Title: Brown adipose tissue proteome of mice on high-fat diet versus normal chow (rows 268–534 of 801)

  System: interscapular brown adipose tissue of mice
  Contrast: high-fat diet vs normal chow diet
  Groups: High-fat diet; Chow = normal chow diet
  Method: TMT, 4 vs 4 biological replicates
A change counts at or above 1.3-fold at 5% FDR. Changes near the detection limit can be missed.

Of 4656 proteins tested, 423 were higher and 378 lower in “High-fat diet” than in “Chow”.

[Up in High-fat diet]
Gene,Protein name,Fold change,Replicates agreeing,q
Filip1l,Filamin A-interacting protein 1-like,1.7x,4/4,0.008
Cyba,Cytochrome b-245 light chain,1.7x,4/4,0.03
Kifc3,Kinesin-like protein KIFC3,1.7x,4/4,0.009
Renbp,N-acylglucosamine 2-epimerase,1.7x,4/4,0.006
Zyx,Zyxin,1.7x,4/4,0.003
Crip1,Cysteine-rich protein 1,1.7x,4/4,0.009
Slc25a42,Mitochondrial coenzyme A transporter SLC25A42,1.7x,4/4,0.006
Itih5,Inter-alpha-trypsin inhibitor heavy chain H5,1.7x,4/4,0.03
Col6a1,Collagen alpha-1(VI) chain,1.7x,4/4,0.03
Clec10a,C-type lectin domain family 10 member A,1.7x,4/4,0.03
Dusp3,Dual specificity protein phosphatase 3,1.6x,4/4,0.002
Palm,Paralemmin-1,1.6x,4/4,0.002
Maged2,Q9ER67_MOUSE Maged2 protein,1.6x,4/4,0.01
Map4,Microtubule-associated protein 4,1.6x,4/4,0.003
Efemp1,EGF-containing fibulin-like extracellular matrix protein 1,1.6x,4/4,0.02
Flot2,Flotillin-2,1.6x,4/4,0.002
Npl,N-acetylneuraminate lyase,1.6x,4/4,0.02
Plekho2,Pleckstrin homology domain-containing family O member 2,1.6x,4/4,0.004
Lrp1,Prolow-density lipoprotein receptor-related protein 1,1.6x,4/4,0.002
Man1a1,"Mannosyl-oligosaccharide 1,2-alpha-mannosidase IA",1.6x,4/4,0.003
Fmo2,Dimethylaniline monooxygenase [N-oxide-forming] 2,1.6x,4/4,0.0008
Septin8,Septin-8,1.6x,4/4,0.003
Coq2,"4-hydroxybenzoate polyprenyltransferase, mitochondrial",1.6x,4/4,0.01
Gk,Glycerol kinase,1.6x,4/4,0.006
Inpp5d,"Phosphatidylinositol 3,4,5-trisphosphate 5-phosphatase 1",1.6x,4/4,0.004
Gls,"Glutaminase kidney isoform, mitochondrial",1.6x,4/4,0.002
Akr1b10,"G5E895_MOUSE MCG142264, isoform CRA_b",1.6x,4/4,0.003
Myo1d,Unconventional myosin-Id,1.6x,4/4,0.02
C1s1,Complement C1s-1 subcomponent,1.6x,4/4,0.002
Camk1,Calcium/calmodulin-dependent protein kinase type 1,1.6x,4/4,0.03
Twf2,Twinfilin-2,1.6x,4/4,0.005
Anxa3,Annexin A3,1.6x,4/4,0.001
Tmod1,Tropomodulin-1,1.6x,4/4,0.02
Shmt2,"Serine hydroxymethyltransferase, mitochondrial",1.6x,4/4,0.0009
Sh3bgrl3,SH3 domain-binding glutamic acid-rich-like protein 3,1.6x,4/4,0.007
Dpysl3,E9PWE8_MOUSE Dihydropyrimidinase-related protein 3,1.6x,4/4,0.02
Plxnd1,Plexin-D1,1.6x,4/4,0.001
Rcn3,Reticulocalbin-3,1.6x,4/4,0.01
Nes,Nestin,1.6x,4/4,0.001
F13a1,Coagulation factor XIII A chain,1.6x,4/4,0.01
Akr1b1,Aldo-keto reductase family 1 member B1,1.6x,4/4,0.008
Flot1,Flotillin-1,1.6x,4/4,0.003
Gja1,Gap junction alpha-1 protein,1.6x,4/4,0.02
Sting1,Stimulator of interferon genes protein,1.6x,4/4,0.009
Cnn2,Calponin-2,1.6x,4/4,0.006
Cyb5r1,NADH-cytochrome b5 reductase 1,1.6x,4/4,0.01
Cp,Ceruloplasmin,1.6x,4/4,0.003
Serpinb1a,Leukocyte elastase inhibitor A,1.6x,4/4,0.04
Itga5,Integrin alpha-5,1.6x,4/4,0.005
Ighg2b,Immunoglobulin heavy constant gamma 2B,1.6x,4/4,0.04
Lgals9,Galectin-9,1.6x,4/4,0.005
Lasp1,LIM and SH3 domain protein 1,1.6x,4/4,0.002
Mmrn2,Multimerin-2,1.6x,4/4,0.001
Pgm3,Phosphoacetylglucosamine mutase,1.5x,4/4,0.04
Pepd,Xaa-Pro dipeptidase,1.5x,4/4,0.003
Mif,Macrophage migration inhibitory factor,1.5x,4/4,0.005
Tubb5,Tubulin beta-5 chain,1.5x,4/4,0.005
Prkd2,Serine/threonine-protein kinase D2,1.5x,4/4,0.002
Plcg2,"1-phosphatidylinositol 4,5-bisphosphate phosphodiesterase gamma-2",1.5x,4/4,0.02
Col6a3,E9PWQ3_MOUSE Protein Col6a3,1.5x,4/4,0.04
Trarg1,Trafficking regulator of GLUT4 1,1.5x,4/4,0.04
Micu2,"Calcium uptake protein 2, mitochondrial",1.5x,4/4,0.009
Hspb8,Heat shock protein beta-8,1.5x,4/4,0.03
Apoa1,Apolipoprotein A-I,1.5x,4/4,0.02
Marcks,Myristoylated alanine-rich C-kinase substrate,1.5x,4/4,0.004
Arhgef10,Rho guanine nucleotide exchange factor 10,1.5x,4/4,0.02
Cald1,E9QA15_MOUSE Protein Cald1,1.5x,4/4,0.01
Arhgef2,Rho guanine nucleotide exchange factor 2,1.5x,4/4,0.002
Kctd12,BTB/POZ domain-containing protein KCTD12,1.5x,4/4,0.001
Pla2g7,Platelet-activating factor acetylhydrolase,1.5x,4/4,0.007
Eng,Endoglin,1.5x,4/4,0.01
Tcp11l2,T-complex protein 11-like protein 2,1.5x,4/4,0.01
Lamp1,Lysosome-associated membrane glycoprotein 1,1.5x,4/4,0.005
Nup210,Nuclear pore membrane glycoprotein 210,1.5x,4/4,0.03
Vwa8,von Willebrand factor A domain-containing protein 8,1.5x,4/4,0.002
Gltp,Glycolipid transfer protein,1.5x,4/4,0.007
Cdc42ep1,Cdc42 effector protein 1,1.5x,4/4,0.007
Arhgef6,Rho guanine nucleotide exchange factor 6,1.5x,4/4,0.005
Myef2,Myelin expression factor 2,1.5x,4/4,0.002
Slc25a24,Mitochondrial adenyl nucleotide antiporter SLC25A24,1.5x,4/4,0.002
Ckap4,Cytoskeleton-associated protein 4,1.5x,4/4,0.004
Apoh,Beta-2-glycoprotein 1,1.5x,4/4,0.04
Serpinf1,Pigment epithelium-derived factor,1.5x,4/4,0.003
P2rx4,Q9Z257_MOUSE P2X purinoceptor,1.5x,4/4,0.03
Akap12,A-kinase anchor protein 12,1.5x,4/4,0.02
Hpx,Hemopexin,1.5x,4/4,0.03
Prcp,Lysosomal Pro-X carboxypeptidase,1.5x,4/4,0.005
Slc12a2,E9QM38_MOUSE Solute carrier family 12 member 2,1.5x,4/4,0.01
Azgp1,Zinc-alpha-2-glycoprotein,1.5x,4/4,0.04
Hexb,Beta-hexosaminidase subunit beta,1.5x,4/4,0.004
Akr1b8,Aldose reductase-related protein 2,1.5x,4/4,0.006
Uqcrh,"Cytochrome b-c1 complex subunit 6, mitochondrial",1.5x,4/4,0.01
Nipsnap2,Protein NipSnap homolog 2,1.5x,4/4,0.02
Plek,Pleckstrin,1.5x,4/4,0.04
Hebp1,Heme-binding protein 1,1.5x,4/4,0.02
Uaca,Uveal autoantigen with coiled-coil domains and ankyrin repeats,1.5x,4/4,0.001
Rhoq,Rho-related GTP-binding protein RhoQ,1.5x,4/4,0.01
Mbl2,Mannose-binding protein C,1.5x,4/4,0.05
Itgb5,Integrin beta-5,1.5x,4/4,0.03
Gimap4,GTPase IMAP family member 4,1.5x,4/4,0.002
Acot1,Acyl-coenzyme A thioesterase 1,1.5x,4/4,0.003
Mndal,Myeloid cell nuclear differentiation antigen-like protein,1.5x,4/4,0.005
Lrrc8c,Volume-regulated anion channel subunit LRRC8C,1.5x,4/4,0.002
Plekho1,Pleckstrin homology domain-containing family O member 1,1.5x,4/4,0.01
Acot2,"Acyl-coenzyme A thioesterase 2, mitochondrial",1.5x,4/4,0.004
Abcb1a,ATP-dependent translocase ABCB1,1.5x,4/4,0.001
Vwf,von Willebrand factor,1.5x,4/4,0.004
Nostrin,Nostrin,1.5x,4/4,0.001
Ppic,Peptidyl-prolyl cis-trans isomerase C,1.5x,4/4,0.005
Rnaseh2b,Ribonuclease H2 subunit B,1.5x,4/4,0.006
Dst,E9Q9X1_MOUSE Dystonin,1.5x,4/4,0.02
Pdk4,"[Pyruvate dehydrogenase (acetyl-transferring)] kinase isozyme 4, mitochondrial",1.5x,4/4,0.01
Sp100,E9QA05_MOUSE Nuclear autoantigen Sp-100,1.5x,4/4,0.02
Fn1,Fibronectin,1.5x,4/4,0.03
Gc,Vitamin D-binding protein,1.5x,4/4,0.03
Fscn1,Fascin,1.5x,4/4,0.002
Stx7,Syntaxin-7,1.5x,4/4,0.04
Ppp1r18,Phostensin,1.5x,4/4,0.04
Tln2,E9PUM4_MOUSE Talin-2,1.5x,4/4,0.006
Cyp27a1,"Sterol 26-hydroxylase, mitochondrial",1.5x,4/4,0.002
Ehd4,EH domain-containing protein 4,1.5x,4/4,0.006
Ephx1,Epoxide hydrolase 1,1.5x,4/4,0.009
Pcnp,PEST proteolytic signal-containing nuclear protein,1.5x,4/4,0.003
Fermt3,Fermitin family homolog 3,1.4x,4/4,0.04
Nans,N-acetylneuraminate-9-phosphate synthase,1.4x,4/4,0.005
Eeig1,Early estrogen-induced gene 1 protein,1.4x,4/4,0.002
Tes,Q3ULB1_MOUSE Testin,1.4x,4/4,0.006
Slc15a4,Solute carrier family 15 member 4,1.4x,4/4,0.01
Serpinb9,O08797_MOUSE Protein Serpinb9,1.4x,4/4,0.006
Naalad2,N-acetylated-alpha-linked acidic dipeptidase 2,1.4x,4/4,0.005
Man2a1,Alpha-mannosidase 2,1.4x,4/4,0.01
Adrb3,Beta-3 adrenergic receptor,1.4x,4/4,0.02
Atp1a1,Sodium/potassium-transporting ATPase subunit alpha-1,1.4x,4/4,0.006

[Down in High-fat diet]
Gene,Protein name,Fold change,Replicates agreeing,q
Bltp3b,Bridge-like lipid transfer protein family member 3B,1.6x,4/4,0.006
Prkag1,5'-AMP-activated protein kinase subunit gamma-1,1.6x,4/4,0.001
Bcs1l,Mitochondrial chaperone BCS1,1.6x,4/4,0.001
Coq3,"Ubiquinone biosynthesis O-methyltransferase, mitochondrial",1.6x,4/4,0.02
Slc12a7,Solute carrier family 12 member 7,1.6x,4/4,0.003
Igf2bp2,Insulin-like growth factor 2 mRNA-binding protein 2,1.6x,4/4,0.005
Coq4,"Ubiquinone biosynthesis protein COQ4 homolog, mitochondrial",1.6x,4/4,0.002
Ralgapa2,Ral GTPase-activating protein subunit alpha-2,1.6x,4/4,0.002
Lmnb2,Lamin-B2,1.5x,4/4,0.003
Kyat3,Kynurenine--oxoglutarate transaminase 3,1.5x,4/4,0.04
Gpat4,Glycerol-3-phosphate acyltransferase 4,1.5x,4/4,0.005
Cryz,Quinone oxidoreductase,1.5x,4/4,0.003
Larp4,La-related protein 4,1.5x,4/4,0.002
Hexim1,Protein HEXIM1,1.5x,4/4,0.002
Aldh1a7,"Aldehyde dehydrogenase, cytosolic 1",1.5x,4/4,0.002
Apip,Methylthioribulose-1-phosphate dehydratase,1.5x,4/4,0.0009
Coq5,"2-methoxy-6-polyprenyl-1,4-benzoquinol methylase, mitochondrial",1.5x,4/4,0.03
Itprid2,Protein ITPRID2,1.5x,4/4,0.004
Vldlr,Very low-density lipoprotein receptor,1.5x,4/4,0.002
Pdk1,"[Pyruvate dehydrogenase (acetyl-transferring)] kinase isozyme 1, mitochondrial",1.5x,4/4,0.002
Mrps18a,Large ribosomal subunit protein mL66,1.5x,4/4,0.003
Coq6,"Ubiquinone biosynthesis monooxygenase COQ6, mitochondrial",1.5x,4/4,0.04
Slc25a35,Solute carrier family 25 member 35,1.5x,4/4,0.003
Coq8a,"Atypical kinase COQ8A, mitochondrial",1.5x,4/4,0.04
Dpm1,Dolichol-phosphate mannosyltransferase subunit 1,1.5x,4/4,0.002
Pfkfb3,A2AUP1_MOUSE Protein Pfkfb3,1.5x,4/4,0.003
Hsd17b10,A2AFQ2_MOUSE 3-hydroxyacyl-CoA dehydrogenase type-2,1.5x,4/4,0.03
Pdha1,"Pyruvate dehydrogenase E1 component subunit alpha, somatic form, mitochondrial",1.5x,4/4,0.009
Rbm47,RNA-binding protein 47,1.5x,4/4,0.004
Cyp4f13,B8JK07_MOUSE Protein Cyp4f13,1.5x,4/4,0.005
Aldh5a1,"Succinate-semialdehyde dehydrogenase, mitochondrial",1.5x,4/4,0.02
Fmo5,Flavin-containing monooxygenase 5,1.5x,4/4,0.003
Arhgap26,Rho GTPase-activating protein 26,1.5x,4/4,0.002
Pigq,Phosphatidylinositol N-acetylglucosaminyltransferase subunit Q,1.5x,4/4,0.02
Pdhb,"Pyruvate dehydrogenase E1 component subunit beta, mitochondrial",1.5x,4/4,0.003
Tecr,Very-long-chain enoyl-CoA reductase,1.5x,4/4,0.005
Naa35,"N-alpha-acetyltransferase 35, NatC auxiliary subunit",1.5x,4/4,0.002
Ptrh2,"Peptidyl-tRNA hydrolase 2, mitochondrial",1.5x,4/4,0.003
Rbpms2,RNA-binding protein with multiple splicing 2,1.5x,4/4,0.006
Ddc,Aromatic-L-amino-acid decarboxylase,1.5x,4/4,0.007
TCAIM,"T-cell activation inhibitor, mitochondrial",1.5x,4/4,0.004
Miga2,Mitoguardin 2,1.5x,4/4,0.007
Pfkfb1,"6-phosphofructo-2-kinase/fructose-2,6-bisphosphatase 1",1.5x,4/4,0.03
C7,Complement component C7,1.5x,4/4,0.002
Ppp1r3d,A2AJW4_MOUSE Protein phosphatase 1 regulatory subunit 3,1.5x,4/4,0.001
Btf3,Transcription factor BTF3,1.5x,4/4,0.008
Prkaa1,5'-AMP-activated protein kinase catalytic subunit alpha-1,1.5x,4/4,0.002
Echdc2,"Enoyl-CoA hydratase domain-containing protein 2, mitochondrial",1.5x,4/4,0.008
Hmgcl,"Hydroxymethylglutaryl-CoA lyase, mitochondrial",1.5x,4/4,0.009
Gadd45gip1,Large ribosomal subunit protein mL64,1.5x,4/4,0.006
Mrpl28,Large ribosomal subunit protein bL28m,1.5x,4/4,0.003
Dtd2,D-aminoacyl-tRNA deacylase 2,1.5x,4/4,0.001
Sirt5,"NAD-dependent protein deacylase sirtuin-5, mitochondrial",1.5x,4/4,0.003
Derl1,Derlin-1,1.5x,4/4,0.04
Farp1,"FERM, ARHGEF and pleckstrin domain-containing protein 1",1.5x,4/4,0.002
Galm,Galactose mutarotase,1.5x,4/4,0.001
Dpm3,Dolichol-phosphate mannosyltransferase subunit 3,1.5x,4/4,0.007
Ncoa7,Nuclear receptor coactivator 7,1.5x,4/4,0.006
Mrpl51,Large ribosomal subunit protein mL51,1.5x,4/4,0.01
Nucb1,Nucleobindin-1,1.5x,4/4,0.03
Gsta4,Glutathione S-transferase A4,1.5x,4/4,0.003
Nmt1,Glycylpeptide N-tetradecanoyltransferase 1,1.5x,4/4,0.004
Sh3pxd2a,SH3 and PX domain-containing protein 2A,1.5x,4/4,0.008
Mrpl38,Large ribosomal subunit protein mL38,1.5x,4/4,0.002
Dazap1,DAZ-associated protein 1,1.5x,4/4,0.03
Farsa,Phenylalanine--tRNA ligase alpha subunit,1.5x,4/4,0.0009
Csad,Cysteine sulfinic acid decarboxylase,1.5x,4/4,0.003
Kif21a,Kinesin-like protein KIF21A,1.5x,4/4,0.01
Nudt8,Mitochondrial coenzyme A diphosphatase NUDT8,1.5x,4/4,0.006
Pc,"Pyruvate carboxylase, mitochondrial",1.5x,4/4,0.005
Gatc,"Glutamyl-tRNA(Gln) amidotransferase subunit C, mitochondrial",1.5x,4/4,0.006
Mrpl53,Large ribosomal subunit protein mL53,1.5x,4/4,0.008
Comt,Catechol O-methyltransferase,1.5x,4/4,0.009
Bltp2,Bridge-like lipid transfer protein family member 2,1.4x,4/4,0.003
Tenm4,Teneurin-4,1.4x,4/4,0.02
Lactb2,Endoribonuclease LACTB2,1.4x,4/4,0.006
Cbr4,3-oxoacyl-[acyl-carrier-protein] reductase,1.4x,4/4,0.01
Ctsb,Cathepsin B,1.4x,4/4,0.001
Acss1,"Acetyl-coenzyme A synthetase 2-like, mitochondrial",1.4x,4/4,0.05
Q8WUR0,Protein C19orf12 homolog,1.4x,4/4,0.005
Mrps30,Large ribosomal subunit protein mL65,1.4x,4/4,0.01
Th,Tyrosine 3-monooxygenase,1.4x,4/4,0.02
Ppcs,Phosphopantothenate--cysteine ligase,1.4x,4/4,0.003
Cnnm2,Metal transporter CNNM2,1.4x,4/4,0.02
Fdps,Farnesyl pyrophosphate synthase,1.4x,4/4,0.02
Mrpl24,Large ribosomal subunit protein uL24m,1.4x,4/4,0.03
Ivd,"Isovaleryl-CoA dehydrogenase, mitochondrial",1.4x,4/4,0.01
Mrpl48,"E9QPQ8_MOUSE 39S ribosomal protein L48, mitochondrial",1.4x,4/4,0.003
Eno1,Alpha-enolase,1.4x,4/4,0.05
Mrpl57,Large ribosomal subunit protein mL63,1.4x,4/4,0.01
Pmm1,Phosphomannomutase 1,1.4x,4/4,0.04
Lman2l,VIP36-like protein,1.4x,4/4,0.01
Mrpl37,Large ribosomal subunit protein mL37,1.4x,4/4,0.009
Mrpl2,Large ribosomal subunit protein uL2m,1.4x,4/4,0.01
Mrpl46,Large ribosomal subunit protein mL46,1.4x,4/4,0.01
Mrpl4,Large ribosomal subunit protein uL4m,1.4x,4/4,0.001
Hsd17b8,(3R)-3-hydroxyacyl-CoA dehydrogenase,1.4x,4/4,0.007
Pcyox1,Prenylcysteine oxidase 1,1.4x,4/4,0.006
Klhdc7a,Kelch domain-containing protein 7A,1.4x,4/4,0.004
Fam136a,Protein FAM136A,1.4x,4/4,0.005
Mrpl15,Large ribosomal subunit protein uL15m,1.4x,4/4,0.004
Mrpl45,Large ribosomal subunit protein mL45,1.4x,4/4,0.003
Naprt,Nicotinate phosphoribosyltransferase,1.4x,4/4,0.007
Mpc1,Mitochondrial pyruvate carrier 1,1.4x,4/4,0.04
Spcs3,SPCS3_MOUSE Signal peptidase complex subunit 3,1.4x,4/4,0.03
Amacr,Alpha-methylacyl-CoA racemase,1.4x,4/4,0.03
Pgrmc2,Membrane-associated progesterone receptor component 2,1.4x,4/4,0.003
Mcat,"Malonyl-CoA-acyl carrier protein transacylase, mitochondrial",1.4x,4/4,0.002
Vma22,Vacuolar ATPase assembly protein VMA22,1.4x,4/4,0.004
Mrpl17,Large ribosomal subunit protein bL17m,1.4x,4/4,0.005
Amdhd2,N-acetylglucosamine-6-phosphate deacetylase,1.4x,4/4,0.002
Cryl1,Lambda-crystallin homolog,1.4x,4/4,0.004
Tdrkh,Tudor and KH domain-containing protein,1.4x,4/4,0.002
Cd200,OX-2 membrane glycoprotein,1.4x,4/4,0.004
L2hgdh,"L-2-hydroxyglutarate dehydrogenase, mitochondrial",1.4x,4/4,0.02
Cdk5,Cyclin-dependent kinase 5,1.4x,4/4,0.006
Farsb,Phenylalanine--tRNA ligase beta subunit,1.4x,4/4,0.001
Tapbpl,Tapasin-related protein,1.4x,4/4,0.02
Pcbd2,Pterin-4-alpha-carbinolamine dehydratase 2,1.4x,4/4,0.008
Fahd2a,"Oxaloacetate tautomerase Fahd2a, mitochondrial",1.4x,4/4,0.01
Mkrn2,E3 ubiquitin-protein ligase makorin-2,1.4x,4/4,0.04
Pcyt2,Ethanolamine-phosphate cytidylyltransferase,1.4x,4/4,0.02
B3glct,"Beta-1,3-glucosyltransferase",1.4x,4/4,0.01
Eif4h,Eukaryotic translation initiation factor 4H,1.4x,4/4,0.03
Mrpl27,Large ribosomal subunit protein bL27m,1.4x,4/4,0.006
Cyp2d22,Q9JKY7_MOUSE Cytochrome P450 CYP2D22,1.4x,4/4,0.009
Pdhx,"Pyruvate dehydrogenase protein X component, mitochondrial",1.4x,4/4,0.02
Itpr1,"Inositol 1,4,5-trisphosphate-gated calcium channel ITPR1",1.4x,4/4,0.005
Mib2,E3 ubiquitin-protein ligase MIB2,1.4x,4/4,0.002
Evi5l,H3BJ67_MOUSE Protein Evi5l,1.4x,4/4,0.006
Usp40,Ubiquitin carboxyl-terminal hydrolase 40,1.4x,4/4,0.001
Mrpl11,Large ribosomal subunit protein uL11m,1.4x,4/4,0.01
Dbh,Dopamine beta-hydroxylase,1.4x,4/4,0.008
Lpin1,Phosphatidate phosphatase LPIN1,1.4x,4/4,0.03